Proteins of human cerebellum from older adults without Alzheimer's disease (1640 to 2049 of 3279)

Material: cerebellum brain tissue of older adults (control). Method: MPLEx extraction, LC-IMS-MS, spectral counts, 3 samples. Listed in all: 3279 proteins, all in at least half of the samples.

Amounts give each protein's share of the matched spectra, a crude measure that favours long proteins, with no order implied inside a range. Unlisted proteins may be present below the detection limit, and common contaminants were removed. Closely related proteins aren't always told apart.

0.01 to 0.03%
ABCB7 [O75027]; ABCD3 [P28288]; ABHD11 [Q8NFV4]; ABHD16A [O95870]; ABI2 [Q9NYB9]; ACAD8 [Q9UKU7]; ACAD9 [Q9H845]; ACADS [P16219]; ACBD7 [Q8N6N7]; ACTR10 [Q9NZ32]; ACYP2 [P14621]; ADAM23 [O75077]; AHSG [P02765]; AIP [O00170]; AKR1C1 [Q04828]; ALCAM [Q13740]; ALDH3A2 [P51648]; AMPD2 [Q01433]; AMT [P48728]; ANXA3 [P12429]; APOH [P02749]; APPL2 [Q8NEU8]; APRT [P07741]; ARCN1 [P48444].
ARFGAP2 [Q8N6H7]; ARFGEF3 [Q5TH69]; ARHGAP44 [Q17R89]; ARHGAP5 [Q13017]; ARHL2_HUMAN (Poly(ADP-ribose) glycohydrolase ARH3); ARPC5L [Q9BPX5]; ASPH [Q12797]; ASPSCR1 [Q9BZE9]; ASS1 [P00966]; ATAD1 [Q8NBU5]; ATOX1 [O00244]; ATP5IF1 [Q9UII2]; BAG3 [O95817]; BAG6 [P46379]; BCAP31 [P51572]; BCL2L13 [Q9BXK5]; BCLAF1 [Q9NYF8]; BCS1L [Q9Y276]; BDH2_HUMAN (3-hydroxybutyrate dehydrogenase type 2); BRSK2 [Q8IWQ3]; BTF3 [P20290]; CAMSAP2 [Q08AD1]; CAPRIN1 [Q14444]; CAPZA1 [P52907].
CARMIL1 [Q5VZK9]; CBLN1 [P23435]; CBX3 [Q13185]; CD200 [P41217]; CDC42BPB [Q9Y5S2]; CDS2 [O95674]; CFB [P00751]; CHERP [Q8IWX8]; CKAP4 [Q07065]; CLASP1 [Q7Z460]; CLDN11 [O75508]; CLPP [Q16740]; CLTCL1 [P53675]; CNTFR [P26992]; COL1A1 [P02452]; COPB2 [P35606]; COPS5 [Q92905]; CPNE1 [Q99829]; CPT1A [P50416]; CRBN [Q96SW2]; CSNK2B [P67870]; DDX42 [Q86XP3]; DGKZ [Q13574]; DMD [P11532].
DNAJB1 [P25685]; DNAJB6 [O75190]; DOCK9 [Q9BZ29]; DRG1 [Q9Y295]; DTD1 [Q8TEA8]; DUSP3 [P51452]; ECPAS [Q5VYK3]; EHD2 [Q9NZN4]; EIF1 [P41567]; EIF2S1 [P05198]; ELAVL2 [Q12926]; ELOB [Q15370]; EMC1 [Q8N766]; EPDR1 [Q9UM22]; EPHA4 [P54764]; EPS8L2 [Q9H6S3]; EWSR1 [Q01844]; EXOC7 [Q9UPT5]; EXOC8 [Q8IYI6]; F8I2_HUMAN (Factor VIII intron 22 protein); FAM162A [Q96A26]; FBLL1 [A6NHQ2]; FECH [P22830]; FLNB [O75369].
FN3KRP [Q9HA64]; FXR2 [P51116]; GABARAPL2 [P60520]; GABBR1 [Q9UBS5]; GAMT [Q14353]; GCLC [P48506]; GID8 [Q9NWU2]; GLIPR2 [Q9H4G4]; GLO1 [Q04760]; GLYR1 [Q49A26]; GNG10 [P50151]; GNG2 [P59768]; GNG4 [P50150]; GSTK1 [Q9Y2Q3]; GUCY1A2 [P33402]; GUCY1B1 [Q02153]; GYG1 [P46976]; H2BC4/H2BC5/H2BC9/… [P62807]; HECTD4 [Q9Y4D8]; HINT2 [Q9BX68]; HMGA1 [P17096]; HYCC2 [Q8IXS8]; INPP1 [P49441]; IQSEC3 [Q9UPP2].
ITM2B [Q9Y287]; JMJD7 [P0C870]; KYAT1 [Q16773]; LAMA2 [P24043]; LASP1 [Q14847]; LPCAT4 [Q643R3]; LPP [Q93052]; LUC7L2 [Q9Y383]; LUC7L3 [O95232]; MAPK10 [P53779]; MICU1 [Q9BPX6]; MINK1 [Q8N4C8]; MLC1 [Q15049]; MMS19 [Q96T76]; MRGPRF [Q96AM1]; MT-ND4 [P03905]; MT-ND5 [P03915]; MTAP [Q13126]; MTMR1 [Q13613]; NCSTN [Q92542]; NDUFA3 [O95167]; NDUFA6 [P56556]; NDUFA7 [O95182]; NDUFB4 [O95168].
NDUFB5 [O43674]; NDUFB6 [O95139]; NDUFC2 [O95298]; NEBL [O76041]; NEO1 [Q92859]; NISCH [Q9Y2I1]; NIT1 [Q86X76]; NME3 [Q13232]; NOP58 [Q9Y2X3]; NOVA2 [Q9UNW9]; NPEPL1 [Q8NDH3]; OSBPL1A [Q9BXW6]; OSBPL2 [Q9H1P3]; OSGEP [Q9NPF4]; PCBP3 [P57721]; PCP2 [Q8IVA1]; PDK2 [Q15119]; PHF24 [Q9UPV7]; PHIP [Q8WWQ0]; PIK3R1 [P27986]; PIP4K2C [Q8TBX8]; PITPNM1 [O00562]; PLPP3 [O14495]; PMVK [Q15126].
POLB [P06746]; POLR2A [P24928]; PPM1B [O75688]; PPM1F [P49593]; PPOX [P50336]; PPP1R12A [O14974]; PPP1R9B [Q96SB3]; PPP6R2 [O75170]; PRKCB [P05771]; PSMB2 [P49721]; PSMB6 [P28072]; PSMD10 [O75832]; PSMD12 [O00232]; PSMD6 [Q15008]; PTRF_HUMAN (Polymerase I and transcript release factor); PTRHD1 [Q6GMV3]; PURB [Q96QR8]; PVALB [P20472]; PYGL [P06737]; QARS1 [P47897]; RAB10 [P61026]; RAB11FIP5 [Q9BXF6]; RAB2B [Q8WUD1]; RAB5B [P61020].
RANBP2 [P49792]; RAP1GAP2 [Q684P5]; RAPGEF4 [Q8WZA2]; RDH13 [Q8NBN7]; ROGDI [Q9GZN7]; RPL14 [P50914]; RPL22 [P35268]; RPL27 [P61353]; RPL27A [P46776]; RPL5 [P46777]; RPS17 [P08708]; RPS18 [P62269]; RPS19 [P39019]; RSU1 [Q15404]; S100A1 [P23297]; S100A11 [P31949]; S100A13 [Q99584]; S100A6 [P06703]; SCLY [Q96I15]; SF3A2 [Q15428]; SH3BGRL [O75368]; SLC1A4 [P43007]; SLC25A46 [Q96AG3]; SLC6A1 [P30531].
SMARCC2 [Q8TAQ2]; SNRPA1 [P09661]; SNRPB/SNRPN [P14678]; SNRPC [P09234]; SNX5 [Q9Y5X3]; SNX6 [Q9UNH7]; SPAG9 [O60271]; SPARC [P09486]; SPR [P35270]; SRM [P19623]; SRRM2 [Q9UQ35]; SRSF2 [Q01130]; SSRP1 [Q08945]; STX12 [Q86Y82]; SYNPR [Q8TBG9]; TBC1D10B [Q4KMP7]; TBCA [O75347]; TFG [Q92734]; TGM2 [P21980]; TIAL1 [Q01085]; TIMM13 [Q9Y5L4]; TIMM9 [Q9Y5J7]; TKFC [Q3LXA3]; TPD52L2 [O43399].
TTC7B [Q86TV6]; TTLL12 [Q14166]; TUBG1 [P23258]; TXNDC17 [Q9BRA2]; UBE2V2 [Q15819]; UBXN7 [O94888]; UFC1 [Q9Y3C8]; UNC13C [Q8NB66]; UQCRQ [O14949]; UROD [P06132]; USO1 [O60763]; VAC14 [Q08AM6]; VPS26B [Q4G0F5]; VPS33A [Q96AX1]; VPS52 [Q8N1B4]; VTA1 [Q9NP79]; WASL [O00401]; WBP2 [Q969T9]; WIPI2 [Q9Y4P8]; YES1 [P07947]; YLPM1 [P49750].

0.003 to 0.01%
A1BG [P04217]; ABR [Q12979]; AGAP1 [Q9UPQ3]; AGPAT1 [Q99943]; APOA2 [P02652]; ARMC1 [Q9NVT9]; ASPA [P45381]; ATP6AP1 [Q15904]; BLMH [Q13867]; C8orf82 [Q6P1X6]; CACNA1A [O00555]; CARS2 [Q9HA77]; CBLN3 [Q6UW01]; CCAR1 [Q8IX12]; CHCHD6 [Q9BRQ6]; CHMP5 [Q9NZZ3]; CNOT1 [A5YKK6]; COL18A1 [P39060]; CPSF7 [Q8N684]; CSTB [P04080]; CTNNA1 [P35221]; DIP2C [Q9Y2E4]; DMTN [Q08495]; DNAJC8 [O75937].
DNPH1 [O43598]; DPP3 [Q9NY33]; ECI2 [O75521]; EIF2AK2 [P19525]; EIF3L [Q9Y262]; EIF6 [P56537]; EMD [P50402]; ERI3 [O43414]; ERLEC1 [Q96DZ1]; ETFDH [Q16134]; EXOC1 [Q9NV70]; EXOC3 [O60645]; EXOC4 [Q96A65]; EXOC6B [Q9Y2D4]; FEN1 [P39748]; FMOD [Q06828]; FXYD6 [Q9H0Q3]; GABRG2 [P18507]; GATD1 [Q8NB37]; GLRX3 [O76003]; GLRX5 [Q86SX6]; H2AC4/H2AC25 [P04908]; H3C15 [Q71DI3]; HBG1/HBG2 [P69891].
HIGD1A [Q9Y241]; HIGD2A [Q9BW72]; HNMT [P50135]; IGHG4 [P01861]; IGLON5 [A6NGN9]; IGSF9B [Q9UPX0]; ILKAP [Q9H0C8]; INF2 [Q27J81]; IRF6 [O14896]; KAZN [Q674X7]; KIF3A [Q9Y496]; KIFBP [Q96EK5]; LAMTOR1 [Q6IAA8]; LARP1 [Q6PKG0]; LGI3 [Q8N145]; LRRC40 [Q9H9A6]; LSM2 [Q9Y333]; LSM4 [Q9Y4Z0]; LYPLAL1 [Q5VWZ2]; MACROD2 [A1Z1Q3]; MCEE [Q96PE7]; METAP2 [P50579]; MON2 [Q7Z3U7]; MPP3 [Q13368].
MYL6B [P14649]; MYO1D [O94832]; NCK2 [O43639]; NCS1 [P62166]; NDUFV3 [P56181]; NFIX [Q14938]; NUCB1 [Q02818]; NUDC [Q9Y266]; NUP160 [Q12769]; NUP214 [P35658]; NUP62 [P37198]; NUP93 [Q8N1F7]; PABPN1 [Q86U42]; PCSK1_HUMAN; PEPD [P12955]; PFDN5 [Q99471]; PGM2L1 [Q6PCE3]; PNPLA6 [Q8IY17]; POMGNT2 [Q8NAT1]; PPP1CC [P36873]; PRKAG1 [P54619]; PRUNE2 [Q8WUY3]; PSMF1 [Q92530]; PTK2 [Q05397].
PUDP [Q08623]; QKI [Q96PU8]; RAB21 [Q9UL25]; RABL6 [Q3YEC7]; RAE1 [P78406]; RALY [Q9UKM9]; RGN [Q15493]; RPL10 [P27635]; RPL17 [P18621]; RPLP1 [P05386]; RPRD1B [Q9NQG5]; RPS12 [P25398]; RTN4R [Q9BZR6]; SAFB [Q15424]; SAMHD1 [Q9Y3Z3]; SARNP [P82979]; SART3 [Q15020]; SCO1 [O75880]; SERPINB1 [P30740]; SERPINC1 [P01008]; SH3GLB1 [Q9Y371]; SLC25A24 [Q6NUK1]; SNX27 [Q96L92]; SNX3 [O60493].
SNX30 [Q5VWJ9]; SNX4 [O95219]; SRP72 [O76094]; SRP9 [P49458]; SRSF10 [O75494]; SRSF4 [Q08170]; STAT1 [P42224]; SULT4A1 [Q9BR01]; SUN1 [O94901]; SUOX [P51687]; SYHC_HUMAN (Histidine--tRNA ligase, cytoplasmic); SYT7 [O43581]; TAF15 [Q92804]; TBC1D24 [Q9ULP9]; TBC1D9B [Q66K14]; THEM6 [Q8WUY1]; THRAP3 [Q9Y2W1]; THTPA [Q9BU02]; TIPRL [O75663]; TJP1 [Q07157]; TMED9 [Q9BVK6]; TMEM126A [Q9H061]; TMOD1 [P28289]; TSG101 [Q99816].
UBE2D3 [P61077]; UBE2K [P61086]; UBE2V1 [Q13404]; UFM1 [P61960]; VPS51 [Q9UID3].